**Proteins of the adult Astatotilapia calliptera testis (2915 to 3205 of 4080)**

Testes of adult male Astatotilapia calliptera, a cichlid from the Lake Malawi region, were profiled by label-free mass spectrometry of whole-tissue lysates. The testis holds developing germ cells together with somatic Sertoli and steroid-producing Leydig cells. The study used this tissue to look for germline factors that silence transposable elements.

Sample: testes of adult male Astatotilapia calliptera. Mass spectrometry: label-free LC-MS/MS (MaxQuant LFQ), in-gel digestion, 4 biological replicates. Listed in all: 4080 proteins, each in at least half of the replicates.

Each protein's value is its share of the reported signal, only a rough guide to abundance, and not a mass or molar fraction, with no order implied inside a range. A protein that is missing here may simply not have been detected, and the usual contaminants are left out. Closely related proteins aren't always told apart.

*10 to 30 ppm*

| Id | Accession | Protein name |
| --- | --- | --- |
| aak1b | ENSACLP00000025507.1 | AP2 associated kinase 1b |
| abcd3a | ENSACLP00000009059.1 | ATP binding cassette subfamily |
| ABR | ENSACLP00000015049.1 | ABR activator of RhoGEF and GTPa |
| afdna | ENSACLP00000001671.1 | afadin, adherens junction form |
| afg3l2 | ENSACLP00000024163.1 | AFG3 like matrix AAA peptidase s |
| agtrap | ENSACLP00000004797.1 | angiotensin II receptor assoc |
| alg2 | ENSACLP00000010861.1 | ALG2 alpha-1,3/1,6-mannosyltra |
| alk | ENSACLP00000037939.1 | ALK receptor tyrosine kinase |
| amacr | ENSACLP00000025482.1 | alpha-methylacyl-CoA racemas |
| ambp | ENSACLP00000032420.1 | protein AMBP-like |
| ap3m2 | ENSACLP00000004950.1 | adaptor related protein complex |
| aph1b | ENSACLP00000013804.1 | aph-1 homolog A, gamma-secretase |
| APOH | ENSACLP00000003547.1 | beta-2-glycoprotein 1-like |
| APOOL | ENSACLP00000035677.1 | apolipoprotein O like |
| aqr | ENSACLP00000018845.1 | aquarius intron-binding spliceo |
| arfip1 | ENSACLP00000040788.1 | ADP ribosylation factor intera |
| arfip2b | ENSACLP00000003611.1 | arfaptin-2-like |
| ASF1B | ENSACLP00000033589.1 | histone chaperone asf1b-B |
| atp6ap2 | ENSACLP00000040228.1 | ATPase H+ transporting acces |
| atp8a1 | ENSACLP00000004947.1 | ATPase phospholipid transport |
| auh | ENSACLP00000033980.1 | AU RNA binding protein/enoyl-CoA |
| bag2 | ENSACLP00000004236.1 | BCL2 associated athanogene 2 |
| bcas3 | ENSACLP00000031397.1 | BCAS3 microtubule associated |
| bckdk | ENSACLP00000032043.1 | branched chain keto acid dehyd |
| blvra | ENSACLP00000036053.1 | biliverdin reductase A |
| BRK1 | ENSACLP00000018663.1 | BRICK1 subunit of SCAR/WAVE acti |
| bves | ENSACLP00000008070.1 | blood vessel epicardial substanc |
| C16orf70 | ENSACLP00000020353.1 | chromosome 7 C16orf70 homolo |
| c6 | ENSACLP00000000241.1 | complement component 6 |
| C8orf82 | ENSACLP00000033244.1 | chromosome 17 C8orf82 homolog |
| C9orf64 | ENSACLP00000026713.1 | chromosome 12 C9orf64 homol |
| capn7 | ENSACLP00000005379.1 | calpain 7 |
| casp3a | ENSACLP00000039833.1 | caspase-3-like |
| castor2 | ENSACLP00000034988.1 | cytosolic arginine sensor f |
| cbx5 | ENSACLP00000010134.1 | chromobox 5 |
| ccdc51 | ENSACLP00000013298.1 | coiled-coil domain containing |
| cd9a | ENSACLP00000032971.1 | CD9 antigen-like |
| chchd2 | ENSACLP00000029988.1 | coiled-coil-helix-coiled-coil |
| chmp1a | ENSACLP00000009642.1 | charged multivesicular body prot |
| chp1 | ENSACLP00000040602.1 | calcineurin like EF-hand protei |
| clip2 | ENSACLP00000035574.1 | CAP-Gly domain containing lin |
| clpxb | ENSACLP00000015562.1 | caseinolytic mitochondrial matr |
| cltb | ENSACLP00000005247.1 | clathrin light chain B |
| clu | ENSACLP00000039841.1 | clusterin |
| cnpy4 | ENSACLP00000008348.1 | canopy FGF signaling regulator |
| comtb | ENSACLP00000031656.1 | catechol-O-methyltransferase |
| coq5 | ENSACLP00000034887.1 | coenzyme Q5, methyltransferase |
| coq8aa | ENSACLP00000010404.1 | atypical kinase COQ8A, mitochon |
| csnk2a4 | ENSACLP00000039359.1 | casein kinase II subunit alph |
| ctif | ENSACLP00000008752.1 | cap binding complex dependent t |
| cul4a | ENSACLP00000035328.1 | cullin 4A |
| cul4b | ENSACLP00000002031.1 | cullin 4B |
| CUL5 | ENSACLP00000024643.1 | cullin-5-like |
| cyb5d1 | ENSACLP00000013141.1 | cytochrome b5 domain-containi |
| czib | ENSACLP00000018865.1 | CXXC motif containing zinc bind |
| DDRGK1 | ENSACLP00000010990.1 | DDRGK domain containing 1 |
| DDX5 | ENSACLP00000004651.1 | probable ATP-dependent RNA helic |
| dhrs12 | ENSACLP00000031060.1 | dehydrogenase/reductase 12 |
| dhx9 | ENSACLP00000032912.1 | DExH-box helicase 9 |
| dnah6 | ENSACLP00000014698.1 | dynein, axonemal, heavy chain 6 |
| dnajc3a | ENSACLP00000011208.1 | DnaJ (Hsp40) homolog, subfam |
| dnajc7 | ENSACLP00000003751.1 | DnaJ (Hsp40) homolog, subfamily |
| dnm2a | ENSACLP00000032718.1 | dynamin-2 |
| dnm2b | ENSACLP00000035731.1 | dynamin-2-like |
| ehd3 | ENSACLP00000011066.1 | EH domain-containing protein 3 |
| eif2b3 | ENSACLP00000039836.1 | eukaryotic translation initia |
| EIF4ENIF1 | ENSACLP00000015608.1 | eukaryotic translation init |
| ela2 | ENSACLP00000034981.1 | chymotrypsin-like elastase fam |
| emc2 | ENSACLP00000035273.1 | ER membrane protein complex sub |
| emc8 | ENSACLP00000009746.1 | ER membrane protein complex subu |
| ENSACLP00000001269.1 | ENSACLP00000001269.1 |  |
| ENSACLP00000004527.1 | ENSACLP00000004527.1 | transmembrane protease serine 12-like |
| ENSACLP00000004593.1 | ENSACLP00000004593.1 | butyrophilin subfamily 2 member A2-like |
| ENSACLP00000004862.1 | ENSACLP00000004862.1 |  |
| ENSACLP00000004868.1 | ENSACLP00000004868.1 |  |
| ENSACLP00000005103.1 | ENSACLP00000005103.1 | oxysterol binding protein |
| ENSACLP00000006386.1 | ENSACLP00000006386.1 | IQ motif containing E |
| ENSACLP00000006542.1 | ENSACLP00000006542.1 |  |
| ENSACLP00000008248.1 | ENSACLP00000008248.1 |  |
| ENSACLP00000009422.1 | ENSACLP00000009422.1 | pyruvate dehydrogenase E1 component subunit alph |
| ENSACLP00000011006.1 | ENSACLP00000011006.1 | cathepsin Z-like |
| ENSACLP00000012783.1 | ENSACLP00000012783.1 |  |
| ENSACLP00000016684.1 | ENSACLP00000016684.1 | TRPM8 channel-associated factor homolog |
| ENSACLP00000018117.1 | ENSACLP00000018117.1 |  |
| ENSACLP00000019440.1 | ENSACLP00000019440.1 | leucine-rich repeat-containing protein 74A-like |
| ENSACLP00000020326.1 | ENSACLP00000020326.1 | mitochondrial antiviral signaling protein |
| ENSACLP00000021766.1 | ENSACLP00000021766.1 |  |
| ENSACLP00000024198.1 | ENSACLP00000024198.1 | leukocyte cell-derived chemotaxin-2-like |
| ENSACLP00000025277.1 | ENSACLP00000025277.1 | golgin subfamily A member 6-like protein 22 |
| ENSACLP00000025302.1 | ENSACLP00000025302.1 |  |
| ENSACLP00000025864.1 | ENSACLP00000025864.1 | G1 to S phase transition 1 |
| ENSACLP00000027922.1 | ENSACLP00000027922.1 | hemicentin-1-like |
| ENSACLP00000028290.1 | ENSACLP00000028290.1 |  |
| ENSACLP00000028340.1 | ENSACLP00000028340.1 | cyclin-dependent kinase-like 1 |
| ENSACLP00000028491.1 | ENSACLP00000028491.1 | guanine nucleotide-binding protein G(i) subunit |
| ENSACLP00000028659.1 | ENSACLP00000028659.1 | mitochondrial ubiquitin ligase activator of nfkb |
| ENSACLP00000029079.1 | ENSACLP00000029079.1 |  |
| ENSACLP00000029406.1 | ENSACLP00000029406.1 | UDP-glucuronosyltransferase 2A1-like |
| ENSACLP00000029423.1 | ENSACLP00000029423.1 | dynein light chain Tctex-type 1 |
| ENSACLP00000030396.1 | ENSACLP00000030396.1 | ecto-ADP-ribosyltransferase 4-like |
| ENSACLP00000031961.1 | ENSACLP00000031961.1 | dynein light chain 2, cytoplasmic-like |
| ENSACLP00000032091.1 | ENSACLP00000032091.1 | uncharacterized protein KIAA1211-like |
| ENSACLP00000034880.1 | ENSACLP00000034880.1 | band 4.1-like protein 1 |
| ENSACLP00000035533.1 | ENSACLP00000035533.1 | chimerin 1 |
| ENSACLP00000036815.1 | ENSACLP00000036815.1 | fetuin-B-like |
| ENSACLP00000041468.1 | ENSACLP00000041468.1 | SEC16 homolog A, endoplasmic reticulum export fac |
| epn2 | ENSACLP00000013355.1 | epsin 2 |
| ercc6l | ENSACLP00000009596.1 | ERCC excision repair 6 like, |
| f7i | ENSACLP00000006039.1 | coagulation factor VIIi |
| fabp10a | ENSACLP00000000945.1 | fatty acid-binding protein |
| fancd2 | ENSACLP00000035598.1 | FA complementation group D2 |
| fap | ENSACLP00000019054.1 | dipeptidyl peptidase 4-like |
| faua | ENSACLP00000000511.1 | FAU ubiquitin like and ribosomal |
| fbxo22 | ENSACLP00000019552.1 | F-box protein 22 |
| fbxo36a | ENSACLP00000009719.1 | F-box protein 36 |
| fip1l1b | ENSACLP00000015313.1 | pre-mRNA 3-end-processing f |
| foxk1 | ENSACLP00000003421.1 | forkhead box K1 |
| fyco1a | ENSACLP00000036257.1 | FYVE and coiled-coil domain-co |
| g3bp2 | ENSACLP00000033932.1 | GTPase activating protein (SH3 |
| gamt | ENSACLP00000034416.1 | guanidinoacetate N-methyltransf |
| gas2a | ENSACLP00000015977.1 | growth arrest specific 2 |
| gemin2 | ENSACLP00000036146.1 | gem (nuclear organelle) asso |
| GGACT | ENSACLP00000035763.1 | gamma-glutamylaminecyclotrans |
| glmna | ENSACLP00000012692.1 | glomulin, FKBP associated prot |
| glod5 | ENSACLP00000008693.1 | glyoxalase domain containing 5 |
| GRB14 | ENSACLP00000018702.1 | growth factor receptor bound p |
| hmox2b | ENSACLP00000041042.1 | heme oxygenase 2-like |
| hnrnpl | ENSACLP00000005490.1 | heterogeneous nuclear ribonucle |
| homer2 | ENSACLP00000028716.1 | homer scaffold protein 2 |
| hpcal4 | ENSACLP00000018566.1 | visinin-like protein 1 |
| HSF1 | ENSACLP00000008893.1 | heat shock transcription factor |
| hspa12a | ENSACLP00000008731.1 | heat shock protein family A |
| iba57 | ENSACLP00000025420.1 | iron-sulfur cluster assembly f |
| idi1 | ENSACLP00000018882.1 | isopentenyl-diphosphate delta isom |
| ILK | ENSACLP00000034501.1 | integrin-linked protein kinase- |
| inha | ENSACLP00000012934.1 | inhibin subunit alpha |
| iqub | ENSACLP00000031164.1 | IQ motif and ubiquitin domain co |
| itga4 | ENSACLP00000037878.1 | integrin subunit alpha 4 |
| itsn1 | ENSACLP00000000836.1 | intersectin 1 (SH3 domain prot |
| jam3b | ENSACLP00000003876.1 | junctional adhesion molecule C-l |
| jpt1b | ENSACLP00000000045.1 | Jupiter microtubule associated |
| kcnab2b | ENSACLP00000024026.1 | potassium voltage-gated chann |
| KPNA2 | ENSACLP00000003733.1 | karyopherin subunit alpha 2 |
| lamp2 | ENSACLP00000002100.1 | lysosomal associated membrane p |
| letmd1 | ENSACLP00000034817.1 | LETM1 domain containing 1 |
| lnpep | ENSACLP00000004378.1 | leucyl and cystinyl aminopepti |
| lrsam1 | ENSACLP00000007760.1 | leucine rich repeat and steri |
| LYZ | ENSACLP00000016309.1 | lysozyme C-like |
| MACF1 | ENSACLP00000031487.1 | microtubule actin crosslinking |
| man1a1 | ENSACLP00000000979.1 | mannosidase alpha class 1A me |
| man1b1a | ENSACLP00000040675.1 | mannosidase alpha class 1B m |
| man2a2 | ENSACLP00000041376.1 | mannosidase alpha class 2A mem |
| mao | ENSACLP00000017667.1 | monoamine oxidase |
| map2k4a | ENSACLP00000030108.1 | mitogen-activated protein kina |
| map2k6 | ENSACLP00000031168.1 | dual specificity mitogen-activat |
| MCAT | ENSACLP00000031996.1 | malonyl-CoA-acyl carrier protei |
| METTL7A | ENSACLP00000001811.1 | methyltransferase-like prote |
| mlf2 | ENSACLP00000036310.1 | myeloid leukemia factor 2 |
| mon2 | ENSACLP00000038647.1 | MON2 homolog, regulator of endo |
| mospd2 | ENSACLP00000008722.1 | motile sperm domain containi |
| mrpl12 | ENSACLP00000033895.1 | mitochondrial ribosomal prote |
| msra | ENSACLP00000003135.1 | methionine sulfoxide reductase |
| MTFP1 | ENSACLP00000018577.1 | mitochondrial fission process 1 |
| mtor | ENSACLP00000018362.1 | mechanistic target of rapamyci |
| myo18ab | ENSACLP00000032665.1 | myosin XVIIIAb |
| myo6a | ENSACLP00000017641.1 | myosin VIa |
| nck1b | ENSACLP00000040621.1 | NCK adaptor protein 1 |
| ndc1 | ENSACLP00000014224.1 | NDC1 transmembrane nucleoporin |
| ndnl2 | ENSACLP00000014854.1 | non-structural maintenance of ch |
| ndufa3 | ENSACLP00000031107.1 | NADH:ubiquinone oxidoreducta |
| nedd1 | ENSACLP00000033433.1 | NEDD1 gamma-tubulin ring complex t |
| npc1 | ENSACLP00000022792.1 | NPC intracellular cholesterol t |
| nrd1b | ENSACLP00000031543.1 | nardilysin convertase |
| nsdhl | ENSACLP00000007162.1 | NAD(P) dependent steroid dehyd |
| nsmce2 | ENSACLP00000028367.1 | NSE2 (MMS21) homolog, SMC5-SM |
| nucb1 | ENSACLP00000034618.1 | nucleobindin 1 |
| nucb2b | ENSACLP00000033948.1 | nucleobindin 2b |
| NXPE3 | ENSACLP00000003669.1 | NXPE family member 3-like |
| ociad2 | ENSACLP00000024126.1 | OCIA domain containing 2 |
| osbpl9 | ENSACLP00000033964.1 | oxysterol binding protein-like |
| otud5a | ENSACLP00000019101.1 | OTU deubiquitinase 5a |
| pan2 | ENSACLP00000035153.1 | poly(A) specific ribonuclease sub |
| parn | ENSACLP00000007013.1 | poly(A)-specific ribonuclease |
| pbdc1 | ENSACLP00000015781.1 | polysaccharide biosynthesis dom |
| pck2 | ENSACLP00000028371.1 | phosphoenolpyruvate carboxykinas |
| PDC | ENSACLP00000034484.1 | phosducin-like |
| pde12 | ENSACLP00000014881.1 | phosphodiesterase 12 |
| pds5a | ENSACLP00000023486.1 | PDS5 cohesin associated factor |
| pelo | ENSACLP00000015137.1 | pelota mRNA surveillance and rib |
| perp | ENSACLP00000034366.1 | p53 apoptosis effector related |
| pggt1b | ENSACLP00000025792.1 | protein geranylgeranyltransf |
| PIP4K2B | ENSACLP00000013629.1 | phosphatidylinositol-5-phosphat |
| plg | ENSACLP00000001827.1 | plasminogen-like |
| plod1a | ENSACLP00000003742.1 | procollagen-lysine,2-oxoglut |
| plpp3 | ENSACLP00000019831.1 | phospholipid phosphatase 3 |
| PM20D2 | ENSACLP00000025296.1 | peptidase M20 domain contain |
| pold1 | ENSACLP00000010676.1 | polymerase (DNA directed), del |
| ppic | ENSACLP00000036610.1 | peptidylprolyl isomerase C |
| ppp1r21 | ENSACLP00000000645.1 | protein phosphatase 1 regula |
| ppp3r1a | ENSACLP00000038753.1 | protein phosphatase 3 regula |
| prkcaa | ENSACLP00000003504.1 | protein kinase C alpha |
| prrc2c | ENSACLP00000019014.1 | proline-rich coiled-coil 2C |
| psme4a | ENSACLP00000002051.1 | proteasome activator subunit |
| PTK7 | ENSACLP00000033314.1 | protein tyrosine kinase 7 (inact |
| ptprc | ENSACLP00000018268.1 | protein tyrosine phosphatase |
| PURB | ENSACLP00000022512.1 | transcriptional activator protein |
| purbb | ENSACLP00000035590.1 | transcriptional activator prot |
| pus1 | ENSACLP00000030798.1 | pseudouridine synthase 1 |
| pvrl2l | ENSACLP00000030486.1 | nectin-2-like |
| rab12 | ENSACLP00000011249.1 | RAB12, member RAS oncogene fam |
| rab3gap1 | ENSACLP00000037370.1 | RAB3 GTPase activating prote |
| rad21a | ENSACLP00000028144.1 | RAD21 cohesin complex compon |
| ranbp9 | ENSACLP00000036292.1 | RAN binding protein 9 |
| RAP1GDS1 | ENSACLP00000011508.1 | Rap1 GTPase-GDP dissociation |
| rbp5 | ENSACLP00000035996.1 | retinol-binding protein 1-like |
| rbx1 | ENSACLP00000020852.1 | ring-box 1 |
| rex1bd | ENSACLP00000033459.1 | required for excision 1-B dom |
| rfc3 | ENSACLP00000005448.1 | replication factor C subunit 3 |
| rfc4 | ENSACLP00000001974.1 | replication factor C subunit 4 |
| rpl36a | ENSACLP00000003197.1 | 60S ribosomal protein L36a |
| rpz5 | ENSACLP00000014294.1 | uncharacterized LOC113032047 |
| sardh | ENSACLP00000032996.1 | sarcosine dehydrogenase |
| sdr39u1 | ENSACLP00000007857.1 | short chain dehydrogenase/redu |
| selenot1a | ENSACLP00000039955.1 | selenoprotein T, 1a |
| serpinf2a | ENSACLP00000039926.1 | alpha-2-antiplasmin-like |
| sf3b5 | ENSACLP00000033051.1 | splicing factor 3b subunit 5 |
| sftpbb | ENSACLP00000036375.1 | prosaposin-like |
| si:ch211-137i24.10 | ENSACLP00000020762.1 | transmembrane 4 |
| si:ch211-194c3.5 | ENSACLP00000018086.1 | chromosome 19 C20orf1 |
| si:ch211-200p22.4 | ENSACLP00000033571.1 | phosphatidylinosit |
| si:ch211-71n6.4 | ENSACLP00000005513.1 | para-nitrobenzyl ester |
| si:dkeyp-66d1.7 | ENSACLP00000007335.1 | myeloid-associated dif |
| si:rp71-19m20.1 | ENSACLP00000029057.1 | chromosome 8 C10orf88 |
| slc19a2 | ENSACLP00000011872.1 | solute carrier family 19 mem |
| slc26a5 | ENSACLP00000017476.1 | solute carrier family 26 member |
| slc27a4 | ENSACLP00000032552.1 | solute carrier family 27 mem |
| slc7a3a | ENSACLP00000013886.1 | cationic amino acid transpo |
| slc9a3r1b | ENSACLP00000011714.1 | Na(+)/H(+) exchange regula |
| sltm | ENSACLP00000003718.1 | SAFB like transcription modulato |
| smc4 | ENSACLP00000022359.1 | structural maintenance of chrom |
| smfn | ENSACLP00000036276.1 | RNA exonuclease 2 |
| snap23.1 | ENSACLP00000010778.1 | synaptosome associated prot |
| snrnp70 | ENSACLP00000016354.1 | small nuclear ribonucleoprote |
| snw1 | ENSACLP00000036575.1 | SNW domain containing 1 |
| spag9a | ENSACLP00000003444.1 | C-Jun-amino-terminal kinase-in |
| spata20 | ENSACLP00000030144.1 | spermatogenesis associated 2 |
| srp68 | ENSACLP00000004785.1 | signal recognition particle 68 |
| stk3 | ENSACLP00000021783.1 | serine/threonine kinase 3 |
| strn3 | ENSACLP00000024861.1 | striatin 3 |
| stt3b | ENSACLP00000012702.1 | dolichyl-diphosphooligosaccharid |
| stx18 | ENSACLP00000015597.1 | syntaxin 18 |
| stx5a | ENSACLP00000026344.1 | syntaxin 5 |
| sypl2a | ENSACLP00000000357.1 | synaptophysin-like protein 1 |
| syvn1 | ENSACLP00000032458.1 | synovial apoptosis inhibitor 1 |
| tango2 | ENSACLP00000006544.1 | transport and golgi organizatio |
| tbcc | ENSACLP00000039775.1 | tubulin folding cofactor C |
| TIMM21 | ENSACLP00000034920.1 | translocase of inner mitochon |
| TKT | ENSACLP00000030997.1 | transketolase |
| tlk1b | ENSACLP00000023939.1 | serine/threonine-protein kinas |
| TMEM164 | ENSACLP00000013729.1 | transmembrane protein 164 |
| tmem167a | ENSACLP00000007224.1 | transmembrane protein 167A |
| tmem30aa | ENSACLP00000027471.1 | cell cycle control protein 5 |
| tmem30ab | ENSACLP00000017099.1 | cell cycle control protein |
| tmem67 | ENSACLP00000011309.1 | transmembrane protein 67 |
| TNS1 | ENSACLP00000013344.1 | tensin 1 |
| tomm40l | ENSACLP00000004937.1 | mitochondrial import receptor |
| trabd | ENSACLP00000006693.1 | TraB domain containing |
| trappc8 | ENSACLP00000007784.1 | trafficking protein particl |
| tspan31 | ENSACLP00000023611.1 | tetraspanin 31 |
| UBE2O | ENSACLP00000005235.1 | ubiquitin conjugating enzyme E2 |
| ufl1 | ENSACLP00000028981.1 | UFM1 specific ligase 1 |
| unc119.1 | ENSACLP00000031220.1 | unc-119 lipid binding chapero |
| use1 | ENSACLP00000031696.1 | vesicle transport protein USE1-l |
| vamp8 | ENSACLP00000008392.1 | vesicle-associated membrane prot |
| vav2 | ENSACLP00000039675.1 | vav guanine nucleotide exchange |
| vhl | ENSACLP00000036700.1 | von Hippel-Lindau tumor suppress |
| vps25 | ENSACLP00000038728.1 | vacuolar protein sorting 25 homol |
| vps9d1 | ENSACLP00000000770.1 | VPS9 domain containing 1 |
| wasf1 | ENSACLP00000024980.1 | WASP family member 1 |
| wdr11 | ENSACLP00000032284.1 | WD repeat domain 11 |
| yif1a | ENSACLP00000027222.1 | Yip1 interacting factor homolo |
| yrdc | ENSACLP00000041257.1 | yrdC N6-threonylcarbamoyltrans |
| YTHDF1 | ENSACLP00000037739.1 | YTH N6-methyladenosine RNA bin |
| ywhag2 | ENSACLP00000005394.1 | 14-3-3 protein gamma-B |
| zfr | ENSACLP00000024769.1 | zinc finger RNA binding protein |
| zfyve9a | ENSACLP00000010099.1 | zinc finger FYVE-type containi |
| zgc:136971 | ENSACLP00000029047.1 | acylamino-acid-releasing |
| zgc:158640 | ENSACLP00000010719.1 | heat shock protein family |
| zgc:55558 | ENSACLP00000010706.1 | GTPase HRas-like |
| zmynd10 | ENSACLP00000021251.1 | zinc finger MYND-type contai |
| zmynd12 | ENSACLP00000035294.1 | zinc finger MYND-type conta |